== Positive-ion lipid species detected in the canine cancer cell line Bliley ==

The canine tumour cell line Bliley, one of a panel of established veterinary cancer lines, was cultured in RPMI 1640 supplemented with 10% fetal bovine serum. After washing, one million cells per sample were extracted with methyl-tert-butyl ether and the lipids analysed by reversed-phase LC-MS using positive ionisation. Such profiles are used to link lipid unsaturation with vulnerability to ferroptosis, an iron-dependent death from lipid peroxidation.

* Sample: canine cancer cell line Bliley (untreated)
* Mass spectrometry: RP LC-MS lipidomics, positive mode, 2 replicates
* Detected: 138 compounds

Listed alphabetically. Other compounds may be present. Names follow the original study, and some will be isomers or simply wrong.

* CE 16:0
* CE 16:1
* CE 17:1
* CE 18:1
* CE 18:2
* CE 18:3
* CE 20:1
* CE 20:3
* CE 20:4
* CE 20:5
* CE 22:4
* CE 22:5
* CE 22:6
* CE 24:4
* Cer 18:0;O/24:0
* Cer 18:0;O2/16:0
* Cer 18:0;O2/24:0
* Cer 18:0;O2/24:1
* Cer 18:1;O/24:0
* Cer 18:1;O/24:1
* Cer 18:1;O/26:1 (tentative)
* Cer 18:1;O2/14:0
* Cer 18:1;O2/15:0
* Cer 18:1;O2/16:0
* Cer 18:1;O2/18:0
* Cer 18:1;O2/20:0
* Cer 18:1;O2/22:0
* Cer 18:1;O2/22:1
* Cer 18:1;O2/23:0
* Cer 18:1;O2/24:0
* Cer 18:1;O2/24:1
* Cer 18:1;O2/26:0
* Cer 18:1;O2/26:1
* Cer 18:2;O2/16:0
* Cer 18:2;O2/22:0
* Cer 18:2;O2/23:0
* Cer 18:2;O2/24:0
* Cer 18:2;O2/26:0
* Cer 19:1;O2/24:0
* Coenzyme Q10
* DG 14:0_16:0
* DG 14:0_16:1
* DG 16:0_16:0
* DG 16:0_16:1
* DG 16:0_17:1
* DG 16:0_18:0
* DG 16:0_18:1
* DG 16:0_20:3
* DG 16:0_20:4
* DG 16:0_22:0
* DG 16:0_22:1
* DG 16:0_24:0
* DG 16:0_24:1
* DG 16:1_16:1
* DG 16:1_18:1
* DG 16:1_21:0
* DG 16:1_24:0
* DG 17:2_18:0
* DG 18:0_18:0
* DG 18:0_18:1
* DG 18:0_20:2
* DG 18:0_20:4
* DG 18:0_22:4
* DG 18:0_22:5
* DG 18:1_18:1
* DG 18:1_18:2
* DG 18:1_19:1
* DG 18:1_20:2
* DG 18:1_20:4
* DG 18:1_22:1
* DG 18:1_22:2
* DG 18:1_22:4
* DG 18:1_22:5
* DG 18:1_22:6
* DG 18:1_24:0
* DG 18:1_24:1
* Hex2Cer 18:1;O2/16:0
* Hex2Cer 18:1;O2/24:0
* Hex2Cer 18:1;O2/24:1
* Hex3Cer 18:1;O2/24:0
* Hex3Cer 18:1;O2/24:1
* HexCer 18:1;O2/16:0
* HexCer 18:1;O2/22:0
* HexCer 18:1;O2/23:0
* HexCer 18:1;O2/24:0
* HexCer 18:1;O2/24:0;O
* HexCer 18:1;O2/26:0
* HexCer 18:1;O2/26:1
* HexCer 18:2;O2/16:0
* SM 32:0;O2
* SM 32:1;O2
* SM 32:2;O2
* SM 33:1;O2
* SM 34:0;O2
* SM 34:1;O2
* SM 34:2;O2
* SM 35:1;O2
* SM 36:1;O2
* SM 36:2;O2
* SM 38:1;O2
* SM 38:2;O2
* SM 40:0;O2
* SM 40:1;O2
* SM 41:1;O2
* SM 42:1;O2
* SM 42:2;O2
* SM 42:3;O2
* SM 44:1;O2
* SM 44:2;O2
* ST 27:1;O
* ST 27:2;O
* TG 12:0_12:0_16:0
* TG 12:0_14:0_16:0
* TG 13:0_14:0_16:0
* TG 14:0_14:0_16:0
* TG 14:0_14:0_16:1
* TG 14:0_15:0_16:0
* TG 14:0_15:0_18:1
* TG 14:0_15:0_18:4
* TG 14:0_16:0_16:0
* TG 14:0_16:0_16:1
* TG 14:0_16:0_18:1
* TG 14:0_16:1_17:1
* TG 15:0_16:0_16:0
* TG 15:0_16:0_18:1
* TG 15:0_16:1_18:1
* TG 16:0_16:0_16:0
* TG 16:0_16:0_18:0
* TG 16:0_16:0_18:1
* TG 16:0_17:0_18:0
* TG 16:0_17:0_18:1
* TG 16:0_17:1_18:1
* TG 16:0_18:0_18:0
* TG 16:0_18:0_18:1
* TG 16:0_18:0_20:0
* TG 16:0_18:2_20:4
* TG 16:1_16:1_20:5
* TG 18:0_18:0_18:1

Detected classes include cholesteryl esters with chains from 16:0 up to 24:4, a broad ceramide and hexosylceramide series, sphingomyelins, diacylglycerols and triacylglycerols. Arachidonate- and docosahexaenoate-containing species such as DG 18:0_20:4 and DG 18:1_22:6 are present. Coenzyme Q10, a lipid-soluble antioxidant relevant to ferroptosis resistance, was also detected.